CHLRE_11g467682v5 (Serine hydrolase domain-containing protein) in Chlamydomonas reinhardtii

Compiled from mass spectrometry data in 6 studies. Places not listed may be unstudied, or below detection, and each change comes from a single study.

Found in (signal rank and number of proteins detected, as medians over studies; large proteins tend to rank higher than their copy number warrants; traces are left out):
cultured cells	no. 1800 of 6200 (4 studies, 1100 to 2400)

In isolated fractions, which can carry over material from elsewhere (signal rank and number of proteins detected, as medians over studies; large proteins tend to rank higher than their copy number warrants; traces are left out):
cultured cells, mitochondria	no. 180 of 600 (1 study)

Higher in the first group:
Chlamydomonas reinhardtii CC-4349 cells grown photoautotrophically | very low CO2 (24 h) vs high CO2, in wild type | 3-fold (n=6)